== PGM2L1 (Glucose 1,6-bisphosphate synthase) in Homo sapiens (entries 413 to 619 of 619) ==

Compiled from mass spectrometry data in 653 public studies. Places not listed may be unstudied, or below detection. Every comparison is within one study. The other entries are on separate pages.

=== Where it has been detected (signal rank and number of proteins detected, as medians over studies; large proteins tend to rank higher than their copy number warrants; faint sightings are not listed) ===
- BE(2)-C cells  #4900 of 7400 (1 study)
- SK-MEL-28 cells  #6000 of 11000 (1 study)
- SEM cells  #5400 of 8100 (1 study)
- BLM cells  #5400 of 7700 (1 study)
- OPM-2 cells  #5700 of 8100 (1 study)
- T-REx-293 cells  #6000 of 8900 (1 study)

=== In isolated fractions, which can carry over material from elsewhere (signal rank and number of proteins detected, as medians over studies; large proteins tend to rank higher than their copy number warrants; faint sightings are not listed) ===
- frontal cortex, high-speed pellet  #110 of 1100 (1 study)
- cerebral cortex, synaptoneurosomes  #600 of 5400 (1 study)
- angular gyrus, Sarkosyl-soluble fraction  #560 of 4000 (1 study)
- HUVEC, culture medium  #500 of 3100 (1 study)
- white matter, extracellular vesicles  #530 of 3500 (1 study)
- brain, total lysate  #310 of 1100 (1 study)
- Brodmann area 39 cortex, sarkosyl-insoluble fraction  #340 of 1200 (1 study)
- DiFi cells, extracellular nanoparticles  #360 of 1300 (1 study)
- angular gyrus, sarkosyl-insoluble fraction  #870 of 7500 (1 study)
- AGS cells, extracellular vesicles (Homo sapiens with Helicobacter pylori)  #420 of 1600 (1 study)
- nasal epithelial cells, mucus  #690 of 4000 (1 study)
- bronchial epithelial cells, mucus  #710 of 4000 (1 study)
- fetal cortex cerebroids, insoluble extracellular matrix fraction  #580 of 2500 (1 study)
- hippocampus, lysis buffer extract  #830 of 4300 (1 study)
- spinal cord, synaptoneurosomes  #960 of 5500 (1 study)
- fibroblasts, cytosol (Homo sapiens with Murine respirovirus)  #1100 of 5900 (1 study)
- fibroblasts, cytosol  #1300 of 6100 (1 study)
- engineered vascular tissue, soluble extract  #2000 of 8100 (1 study)
- engineered vascular tissue, ECM-enriched extract (guanidine)  #2200 of 7800 (1 study)

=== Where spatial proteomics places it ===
- cytosol  U2OS cells, Flp-In 293 cells, HEK293 cells, SGBS preadipocytes, iNeurons, iPSC-CMs, A549 cells

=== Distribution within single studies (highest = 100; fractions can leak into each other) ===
- biliary tract cancer cell lines 100, thyroid cancer cells 63, central nervous system cancer cell lines 44, pleura cancer cell lines 36, down to autonomic ganglia cancer cell lines 11
- ABC-1 cells 100, PC-3 cells 8
- HCC70 cells 100, HCC1954 cells 90, HCC1187 cells 64, MCF7 cells 39, down to SK-BR-3 cells 25
- HCC38 cells 100, SUM149PT cells 78, MDA-MB-157 cells 52, HCC1143 cells 50, down to T47D cells 17
- SUM185PE cells 100, HCC2157 cells 64, MDA-MB-231 cells 57, MDA-MB-468 cells 53, down to MDA-MB-453 cells 22
- cortical neurons 100, induced pluripotent stem cells 14, neural progenitor cells 8
- induced pluripotent stem cells 100, foreskin fibroblasts 55, embryoid bodies 50
- induced pluripotent stem cells 100, RKO cells 32, HT-29 cells 31
- embryonic stem cells 100, embryoid bodies 91, foreskin fibroblasts 52
- OCI-AML5 cells 100, KG-1a cells 71, ME-1 cells 45, Kasumi-1 cells 24, down to PLB-985 cells 3
- COG-LL-317 cells 100, PF-382 cells 84, P12-ICHIKAWA cells 83, BE-13 cells 82, down to 697 cells 15
- COR-L24 cells 100, TT cells 8, SU.86.86 cells 3, KYSE-270 cells 1
- subplate 100, striatum 77, spinal cord 58, cerebellar white matter 56, down to medial ganglionic eminence 22
- Jurkat cells 100, HEK293T cells 49, CAL-33 cells 37, SK-N-AS cells 12
- U2OS cells 100, RPE1 cells 74, HEK293T cells 42, HCT116 cells 32
- SNU-182 cells 100, SNU-387 cells 47, Huh7 cells 32, HLE cells 18, down to HepG2 cells 4
- NCI-H1975 cells 100, Jurkat cells 22, SK-MEL-147 cells 14, LPS141 cells 13, down to A431 cells 3
- HPAC cells 100, PANC-1 cells 37, Panc 10.05 cells 8, SW1990 cells 3, down to AsPC-1 cells 1
- A549 cells 100, HEK293 cells 49, GAMG cells 42, Jurkat cells 39, down to K562 cells 2
- NCI-H1975 cells culture medium 100, NCI-H1437 cells culture medium 30, NCI-H23 cells culture medium 29
- NIH:OVCAR-3 cells 100, SK-OV-3 cells 53, JHOC-5 cells 44, KURAMOCHI cells 32, down to OVSAHO cells 13
- red blood cells 100, reticulocytes 82, bone marrow reticulocytes 39

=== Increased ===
- NS1 G184R vs NS1 G184 virus (F103/M106 background) — human A549 cells — 1.5-fold (n=6)
- NS1 G184R vs NS1 G184 virus (dsRNA-binding mutant, F103/M106 background) — human A549 cells — 1.7-fold (n=6)
- cisplatin vs dimethylformamide vehicle — human A549 lung carcinoma cells — 1.6-fold (n=5)
- PRDX6 knockdown vs control siRNA — human A549 lung carcinoma cells — 1.7-fold (n=3)
- PRDX6 knockdown vs control siRNA, both with 4 Gy ionizing radiation — human A549 lung carcinoma cells — 1.7-fold (n=3)
- TGS1 knockdown vs control shRNA — human acute myeloid leukaemia cells — 2-fold (n=3)
- osteogenic induction for 14 days vs growth medium (day 0), mock control cells — human ASC/TERT1 adipose-derived mesenchymal stem cells carrying an empty vector — 1.7-fold (n=3)
- osteogenic induction for 14 days vs growth medium (day 0), control shRNA cells — human ASC/TERT1 adipose-derived mesenchymal stem cells carrying a control shRNA vector — 2-fold (n=3)
- triple-negative breast tumor vs matched adjacent non-tumor tissue — surgically resected breast tissue from patients with triple-negative breast cancer — 1.6-fold (n=9)
- BT-549 triple-negative breast cancer cells vs non-tumorigenic MCF-10A cells — human BT-549 breast cancer cells vs human MCF-10A breast epithelial cells — 3.3-fold (n=9)
- SARS-CoV-2 infection (24 h) vs mock — human Calu-3 cells — 1.5-fold (n=3)
- day 43 vs day 0 of differentiation — human cerebral organoids derived from stem cells — 1.4-fold (n=4)
- day 70 vs day 0 of differentiation — human cerebral organoids derived from stem cells — 2.1-fold (n=4)
- day 120 vs day 0 of differentiation — human cerebral organoids derived from stem cells — 2.2-fold (n=4)
- doxycycline-induced EWSR1-ERG knockdown vs untreated — human CHLA-25 Ewing sarcoma cells with doxycycline-inducible EWSR1-ERG shRNA — 1.7-fold (n=3)
- primary colorectal cancer tumour vs normal colon tissue — formalin-fixed paraffin-embedded tissue from colorectal cancer patients — 1.7-fold (n=16)
- neurons vs neural progenitor cells — cortical neurons differentiated from human induced pluripotent stem cells vs neural progenitor cells differentiated from human induced pluripotent stem cells — 7.6-fold (n=6)
- cortical organoids (IDMA medium) vs undifferentiated iPSCs — 10-week cortical organoids differentiated from human induced pluripotent stem cells vs human induced pluripotent stem cells (UCLiOO017-A-1 line) — 8-fold (n=3)
- cortical organoids (BrainPhys medium) vs undifferentiated iPSCs — 10-week cortical organoids differentiated from human induced pluripotent stem cells vs human induced pluripotent stem cells (UCLiOO017-A-1 line) — 4-fold (n=3)
- covalent PIN1 inhibitor CL71 vs DMSO — cultured human cells — 1.4-fold (n=2)
- LIN28B siRNA vs non-targeting control siRNA — human Daoy medulloblastoma cells — 2-fold (n=3)
- 14 days of differentiation (PBS) vs undifferentiated — human neural stem cells differentiated in culture for 14 days vs human neural stem cells in culture — 2.6-fold (n=3)
- polychromatophilic stage vs late basophilic stage — FACS-sorted erythroid cells from in vitro differentiation of human CD34+ hematopoietic stem and progenitor cells — 2.5-fold (n=4)
- orthochromatic stage vs polychromatophilic stage — FACS-sorted erythroid cells from in vitro differentiation of human CD34+ hematopoietic stem and progenitor cells — 1.7-fold (n=4)
- neoplastic parenchyma vs histologically healthy acinar parenchyma — microdissected parenchymal regions of pancreas from pancreatic ductal adenocarcinoma patients — 3.6-fold (n=9)
- YRDC knockdown vs control knockdown, both in high threonine medium — human GSC456 glioblastoma stem cells — 1.5-fold (n=4)
- TGFB1 (10 ng/mL, 48 h) vs untreated — human HCCLM3 hepatocellular carcinoma cells — 3.2-fold (n=3)
- FLAG-UPF3A overexpression vs wild type — human HEK293 cells — quantified only in UPF3A overexpression (n=4)
- ATP5F1B knockout vs wild type — human HEK293 cells — 1.6-fold (n=3)
- SDHA knockout vs control — human HEK293 cells — 1.8-fold (n=3)
- 14 days on 2D polystyrene vs day 0 — CD34-positive hematopoietic stem cells from mobilized peripheral blood of healthy donors, expanded in vitro — 2-fold (n=4)
- 14 days on 3D PDMS scaffolds vs day 0 — CD34-positive hematopoietic stem cells from mobilized peripheral blood of healthy donors, expanded in vitro — 1.9-fold (n=4)
- HNF4A DNA-binding domain deletion vs wild type, at day 9 — hepatic progenitor cells (day 9 of differentiation) derived from human embryonic stem cells — 3.5-fold (n=4)
- venetoclax-azacitidine resistant subline vs parental — human HL-60 acute myeloid leukemia cells — 2.4-fold (n=4)
- LYN knockout vs wild type — secreted proteins in serum-free conditioned medium of human HS-5 bone marrow stromal cells — quantified only in LYN KO (n=3)
- elesclomol with CuCl2 vs vehicle (DMSO) — human HT-1080 fibrosarcoma cells — 1.5-fold (n=3)
- PHD2 and GSTP1 double knockout vs control — human HT29 colorectal cancer cells — 1.7-fold (n=3)
- day 7 vs day 0 of differentiation — human imBMEP-A immortalized bone marrow erythroid progenitor cells — 10-fold (n=8)
- Ngn2-induced neurons (18 days) vs hiPSCs — human hiPSC-derived Ngn2-induced neurons vs human hiPSCs — 9.9-fold (n=2)
- day 2 vs day 0 of neuronal differentiation — H9 human embryonic stem cells differentiating into induced neurons by NGN2 induction — 1.4-fold (n=2)
- 9 days of differentiation vs undifferentiated iPSCs — human iPSC-derived NGN2-induced glial-free excitatory neurons (igNeurons) differentiated from iPSCs — 2.3-fold (n=3)
- day 15 vs day 9 of differentiation — human iPSC-derived NGN2-induced glial-free excitatory neurons (igNeurons) differentiated from iPSCs — 1.6-fold (n=3)
- day 40 neurons vs undifferentiated iPSCs — human iPSC-derived NGN2-induced glial-free excitatory neurons (igNeurons) differentiated from iPSCs — 7.9-fold (n=3)
- day 7 of neuronal induction vs undifferentiated iPSCs — human iPSC-derived cells carrying doxycycline-inducible NGN2, cultured feeder-free — 1.5-fold (n=3)
- day 14 of neuronal induction vs undifferentiated iPSCs — human iPSC-derived cells carrying doxycycline-inducible NGN2, cultured feeder-free — 3.1-fold (n=3)
- day 7 of neuronal differentiation vs undifferentiated iPSCs — human KOLF2.1J iPSCs differentiated into neurons in culture — 2-fold (n=5)
- day 10 of neuronal differentiation vs undifferentiated iPSCs — human KOLF2.1J iPSCs differentiated into neurons in culture — 2.7-fold (n=5)
- day 14 of neuronal differentiation vs undifferentiated iPSCs — human KOLF2.1J iPSCs differentiated into neurons in culture — 5-fold (n=5)
- day 21 of neuronal differentiation vs undifferentiated iPSCs — human KOLF2.1J iPSCs differentiated into neurons in culture — 8.8-fold (n=5)
- day 28 of neuronal differentiation vs undifferentiated iPSCs — human KOLF2.1J iPSCs differentiated into neurons in culture — 8.2-fold (n=5)
- basal-out suspension culture vs Matrigel culture, both in differentiation medium for 6 days — human jejunal enteroids derived from adult stem cells — 2-fold (n=4)
- apical-out suspension culture vs Matrigel culture, both in differentiation medium for 6 days — human jejunal enteroids derived from adult stem cells — 2.8-fold (n=4)
- chronic BRAF-inhibitor resistant vs parental, both DMSO-treated — human K029A melanoma cells — 2.4-fold (n=3)
- 50 µM forskolin (24 h) vs ethanol solvent control — human KGN granulosa tumor cells — 1.7-fold (n=3)
- differentiation day 1 (24 h) vs proliferating myoblasts (day -1) — immortalized human KM155C25 skeletal muscle satellite cells — 1.4-fold (n=3)
- hepatocellular carcinoma tumor vs adjacent non-tumor tissue — liver tissue from patients with hepatocellular carcinoma — 1.8-fold (n=124)
- day 15 of differentiation vs day 0, wild type — human LUHMES cells differentiated towards neurons in culture — 15-fold (n=3)
- TGFb vs serum-free medium alone — human LX2 hepatic stellate cells — 1.5-fold (n=3)
- TGF-β1 (10 days) vs untreated — human MCF10A cells — 2.7-fold (n=2)
- palbociclib (7 days) vs DMSO, in serum-containing medium — human MDA-MB-231 breast cancer cells — 1.9-fold (n=2)
- palbociclib (7 days) vs DMSO, serum-free medium for the last 24 h — human MDA-MB-231 breast cancer cells — 1.8-fold (n=3)
- MDA-MB-231 triple-negative breast cancer cells vs non-tumorigenic MCF-10A cells — human MDA-MB-231 breast cancer cells vs human MCF-10A breast epithelial cells — 2.2-fold (n=9)
- radioresistant vs parental (radiosensitive) — human MDA-MB-231 triple-negative breast cancer cells — 2.7-fold (n=3)
- differentiation time point 10 vs time point 1 — human iPSC-derived patterned motor neurons — 2.7-fold (n=2)
- differentiation medium vs proliferation medium — immortalized human skeletal muscle cells (7304.1 line) in differentiation medium vs immortalized human skeletal muscle cells (7304.1 line) in proliferation medium — 1.8-fold (n=3)
- BCL2 inhibitor (72 h) vs DMSO — human high-grade serous ovarian cancer cells — 2.6-fold (n=3)
- RMC-7977 (168 h) vs DMSO — human PANC-1 pancreatic cancer cells — 3.1-fold (n=3)
- CHI3L1 overexpression vs empty vector — patient-derived glioblastoma cell lines grown as neurospheres — 2.4-fold (n=5)
- 5 uM brequinar (7 days) vs DMSO — human PaTu-8902 pancreatic cancer cells — 2-fold (n=3)
- long-term zinc treatment vs untreated — human PC-3 prostate cancer cells — 2-fold (n=3)
- PC3 prostate cancer cells vs benign RWPE-1 cells, both in MEM — human PC3 prostate cancer cells vs human RWPE-1 benign prostate epithelial cells — 7.6-fold (n=3)
- compound T (48 h) vs DMSO — human PC3 cells — 1.6-fold (n=3)
- day 3 vs day 0 of neuronal induction, 2D culture — human ReNcell neural stem cells differentiated into neurons — 1.3-fold (n=2)
- differentiated vs undifferentiated, wild type — human SH-SY5Y neuroblastoma cells — 2.8-fold (n=3)
- 2 days after wounding vs 1 day after wounding — full-thickness skin biopsies from leg wounds of healthy older adults — 2-fold (n=14)
- 7 days after wounding vs 1 day after wounding — full-thickness skin biopsies from leg wounds of healthy older adults — 2-fold (n=14)
- 500 nM decitabine vs untreated — human SKOV3-IP1 ovarian cancer cells — 2-fold (n=3)
- periprosthetic joint infection vs non-infectious arthroplasty failure — sonicate fluid from arthroplasty components removed at revision surgery from people — 2-fold (n=24)
- MZ1-resistant vs parental — human SUM159 breast cancer cells — 1.5-fold (n=4)
- postoperative leakage vs no leakage, day 1 after surgery — postoperative abdominal drain fluid from patients after pancreatic surgery — 1.5-fold (n=14)
- day 90 vs day 60 — intact dorsal forebrain-enriched telencephalic organoids grown from human H9 embryonic stem cells — 1.3-fold (n=3)
- type B3 thymoma vs type A thymoma — human thymus tissue — 9.9-fold (n=5)
- reconditioning with whole blood vs decellularized — tissue-engineered human veins — 4.5-fold (n=15)

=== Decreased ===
- EBV infection (2 days) vs uninfected — primary B cells isolated from human peripheral blood and cultured — 2.2-fold (n=3)
- EBV infection (4 days) vs uninfected — primary B cells isolated from human peripheral blood and cultured — 4.5-fold (n=3)
- EBV infection (7 days) vs uninfected — primary B cells isolated from human peripheral blood and cultured — 5.3-fold (n=3)
- EBV infection (14 days) vs uninfected — primary B cells isolated from human peripheral blood and cultured — 8.1-fold (n=3)
- EBV infection (28 days) vs uninfected — primary B cells isolated from human peripheral blood and cultured — 13-fold (n=3)
- bone marrow (immature) reticulocytes vs circulating reticulocytes — human bone marrow reticulocytes vs human circulating reticulocytes isolated from peripheral blood — 2.2-fold (n=4)
- schizophrenia patient-derived vs healthy control-derived — cerebral organoids (35-40 days in vitro) differentiated from human induced pluripotent stem cells — 1.4-fold (n=8)
- STM METTL3 inhibitor vs DMSO — cultured human cells — 1.6-fold (n=4)
- 30 days of differentiation vs undifferentiated stem cells — human neocortex-derived neuroepithelial stem cell cultures — 2.1-fold (n=3)
- 60 days of differentiation vs undifferentiated stem cells — human neocortex-derived neuroepithelial stem cell cultures — 2.8-fold (n=3)
- 120 days of differentiation vs undifferentiated stem cells — human neocortex-derived neuroepithelial stem cell cultures — 6-fold (n=2)
- rosiglitazone vs solvent control — adipocytes differentiated in culture from stromal vascular fraction cells of human subcutaneous adipose tissue — 2.8-fold (n=7)
- embryoid bodies vs iPSCs — embryoid bodies differentiated from human hi12 iPSCs vs human hi12 induced pluripotent stem cells — 2-fold (n=3)
- doxycycline-induced EWSR1-FLI1 knockdown vs untreated — human EW-7 Ewing sarcoma cells with doxycycline-inducible EWSR1-FLI1 shRNA — 1.8-fold (n=3)
- gefitinib-resistant HCC827/GR vs parental HCC827 — human HCC827 lung adenocarcinoma cells — 4.3-fold (n=3)
- 40 µM berberine vs DMSO control — human HCT116 colon cancer cells — quantified only in control (n=3, technical repeats)
- indisulam (24 h) vs DMSO — human HCT116 cells — 2-fold (n=6)
- NCGC-6782 (1 µM, 24 h) vs DMSO — human HT-1080 cells — 3.5-fold (n=4)
- PSTK knockout vs wild type, both treated with BSO — human HT-1080 cells — quantified only in wild type + BSO (n=5)
- FAM134A/B/C, TEX264 and CCPG1 quintuple knockout vs wild type — day-12 induced neurons derived from human H9 embryonic stem cells — 1.3-fold (n=3)
- passage 0 vs day 17 of differentiation — human induced pluripotent stem cells differentiated into keratinocytes in culture — 1.7-fold (n=5)
- HSV-1 (MOI 0.1, 5 days) vs mock infection — human iPSC-derived (KOLF2.1J) neurons differentiated for 21 days — 1.8-fold (n=3)
- HSV-1 (MOI 1, 5 days) vs mock infection — human iPSC-derived (KOLF2.1J) neurons differentiated for 21 days — 1.5-fold (n=3)
- HSV-1 (MOI 5, 5 days) vs mock infection — human iPSC-derived (KOLF2.1J) neurons differentiated for 21 days — 1.8-fold (n=3)
- day 4 of differentiation vs day 0 iPSCs — human Ff-I01 iPSCs differentiated into hepatocyte-like cells in 2D culture — 1.5-fold (n=2)
- day 7 of differentiation vs day 0 iPSCs — human Ff-I01 iPSCs differentiated into hepatocyte-like cells in 2D culture — 3.2-fold (n=3)
- day 9 of differentiation vs day 0 iPSCs — human Ff-I01 iPSCs differentiated into hepatocyte-like cells in 2D culture — 2.2-fold (n=3)
- day 11 of differentiation vs day 0 iPSCs — human Ff-I01 iPSCs differentiated into hepatocyte-like cells in 2D culture — 1.9-fold (n=3); this study has 3 more such comparisons
- LNCaP prostate cancer cells vs benign RWPE-1 cells, both in MEM — human LNCaP prostate cancer cells vs human RWPE-1 benign prostate epithelial cells — 1.6-fold (n=3)
- IGF1 supplementation vs none, day 5 of differentiation — primary human myotubes differentiated in culture from skeletal muscle myoblasts in serum-free medium — 1.7-fold (n=4)
- day 21 neural stem cells vs day 0 iPSCs — 3D neural stem cell spheroids derived from human SBAD2 iPSCs by neural induction vs human SBAD2 induced pluripotent stem cells — 1.9-fold (n=5)
- day 120 vs day 40 in hSYN1::dTomato+ neurons — hSYN1::dTomato-positive cells FACS-sorted from telencephalic organoids grown from human H9 dual reporter stem cells — 2.3-fold (n=3)
- day 59 duct-like organoids vs day 13 pancreatic progenitors — pancreatic cells differentiated in vitro from human embryonic stem cell line HUES8 — 2.5-fold (n=3)
- 2% DMSO vs N2B27 medium without DMSO — human naive pluripotent stem cells differentiated in 2D culture toward trophectoderm — 1.5-fold
- 10 µM ALGERNON (72 h) vs untreated — human U251 glioblastoma cells — 1.6-fold (n=3)

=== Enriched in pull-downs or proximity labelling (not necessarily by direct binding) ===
- RPAP3 BioID vs EGFP BioID, starvation — streptavidin pull-downs of BioID-labelled proteins from human Flp-In T-REx 293 cells — 2.5-fold (n=3)
- FLAG-Tau P301L pull-down vs no-tag control — anti-FLAG pull-downs from human iPSC-derived neurons — 2.5-fold (n=5)

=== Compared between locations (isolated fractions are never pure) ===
- density fraction 4 (endo-lysosomal-enriched EVs) vs fraction 1 (plasma membrane-enriched EVs) — extracellular vesicles isolated by density gradient from postmortem brain tissue of individuals with Alzheimer's disease — 2.1-fold lower (n=8)
- density fraction 7 (mitochondria-enriched EVs) vs fraction 4 (endo-lysosomal-enriched EVs) — extracellular vesicles isolated by density gradient from postmortem brain tissue of individuals with Alzheimer's disease — 1.6-fold lower (n=8)
- density fraction 8 vs fraction 1 — extracellular vesicles isolated by density gradient from postmortem brain tissue of individuals with Alzheimer's disease — 2.4-fold lower (n=5)
- nucleus vs cytosol, resting cells — Homo sapiens CD4+ T cells — 5.9-fold lower (n=3)
- membrane/organelle fraction vs cytosol, resting cells — Homo sapiens CD4+ T cells — 3.9-fold lower (n=3)
- isolated cerebral vessels vs bulk cortical tissue — cortical brain tissue of healthy adult humans — 20-fold lower (n=4)
- DCX-YFP high vs DCX-YFP negative cells, time point 1 — FACS-sorted cells from human cerebral organoids carrying a DCX-YFP reporter — quantified only in DCX high tp1 (n=3)
- cortical plate vs ventricular zone — microdissected layers of human developing neocortex — 11-fold higher (n=4, technical repeats)
- FOXJ1-positive vs FOXJ1-negative epithelium — laser-microdissected epithelial cells from human fallopian tube lesions and high-grade serous carcinoma — 2.5-fold higher (n=25)
- fibroblasts vs iPSCs — Homo sapiens — 1.8-fold lower (n=3)
- foreskin fibroblasts vs H9 embryonic stem cells — Homo sapiens — 1.9-fold lower (n=3)
- foreskin fibroblasts vs HS980 embryonic stem cells — Homo sapiens — 1.6-fold lower (n=3)
- red HAVOC partition vs bulk section — FFPE IDH-wild-type glioblastoma tissue sections — 1.8-fold lower (n=3)
- immortalized HCMEC/D3 cells vs primary HBMVEC — Homo sapiens — 2.6-fold lower (n=3)
- hepatic stellate cells vs hepatocytes — Homo sapiens — quantified only in Stellate cells (n=3)
- HT-29 cells vs iPSCs — Homo sapiens — 3.2-fold lower (n=3)
- HUVECs vs iPSCs — Homo sapiens — 2.6-fold higher (n=3)
- hiPS cells vs HEK293 cells, both carrying inducible KRAB-dCas9 — Homo sapiens — 5.3-fold higher (n=3)
- KURAMOCHI vs OVSAHO cells — Homo sapiens — 2.5-fold higher (n=6)
- KURAMOCHI vs NIHOVCAR3 cells — Homo sapiens — 2.9-fold lower (n=6)
- hSYN1::dTomato+ neurons vs SOX2::EGFP+ progenitors at day 40 — Homo sapiens — 3-fold higher (n=3)
- hSYN1::dTomato+ neurons vs SOX2::EGFP+ progenitors at day 60 — Homo sapiens — 3-fold higher (n=3)
- hSYN1::dTomato+ neurons vs SOX2::EGFP+ progenitors at day 90 — Homo sapiens — 1.9-fold higher (n=3)
- hSYN1::dTomato+ neurons vs SOX2::EGFP+ progenitors at day 120 — Homo sapiens — 1.5-fold higher (n=3)
- islets vs exocrine tissue, non-pregnant — Homo sapiens — 2.4-fold lower (n=6)
- regulatory T cells vs conventional CD4+ T cells — Homo sapiens — 1.6-fold higher (n=3)
- RKO cells vs iPSCs — Homo sapiens — 3.1-fold lower (n=3)
- skull vs pelvis — Homo sapiens — 1.5-fold higher (n=15)
- fibroblast-like synoviocytes vs mesenchymal stromal cells — Homo sapiens — 3.1-fold lower (n=5)

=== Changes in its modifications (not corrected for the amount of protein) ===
- S175 phosphorylation (Q6PCE3): CT45 siRNA vs control siRNA, untreated — human 59M ovarian cancer cells — 1.7-fold lower (n=4)
- S175 phosphorylation (Q6PCE3): orthochromatic stage vs polychromatophilic stage — FACS-sorted erythroid cells from in vitro differentiation of human CD34+ hematopoietic stem and progenitor cells — 3.9-fold higher (n=4)
- S175 phosphorylation (Q6PCE3): monkeypox virus infection (24 h) vs mock — human foreskin fibroblast HFF-1 cells — 1.5-fold lower (n=5)
- S175 phosphorylation (Q6PCE3): tamoxifen-resistant (TAMR) vs parental, both serum-starved and unstimulated — human MCF7 breast cancer cells — 28-fold lower (n=3)
- S175 phosphorylation (Q6PCE3): vvDD-IL2 vaccinia virus infection vs mock — human PANC-1 pancreatic carcinoma cells — 1.5-fold lower (n=4)
- S175 phosphorylation (Q6PCE3): pancreatic tumor vs non-tumor tissue — human pancreatic tissue — 4.9-fold higher (n=15)
- S175 phosphorylation (Q6PCE3): GLP-1 (100 nM) vs buffer with 10 mM glucose — human pancreatic islets from an organ donor — 2.3-fold lower (n=4)
- S175 phosphorylation (Q6PCE3): differentiated adipocytes (solvent) vs preadipocytes — differentiated human SGBS adipocytes at day 12 vs human SGBS preadipocytes — quantified only in preadipocytes (n=4)
- T173 phosphorylation (Q6PCE3): 10% serum (10 min) vs untreated — human cardiac myocytes (HCM) in culture — 12-fold lower (n=4)